# NCU07458, Phosphoacetylglucosamine mutase in Neurospora crassa

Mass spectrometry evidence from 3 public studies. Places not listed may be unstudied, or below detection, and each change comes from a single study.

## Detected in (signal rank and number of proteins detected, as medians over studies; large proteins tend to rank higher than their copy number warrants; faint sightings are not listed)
- mycelium; no. 320 of 3600 (1 study)
- cultured cells; no. 310 of 3200 (2 studies, 250 to 360)
- conidia; no. 520 of 3600 (1 study)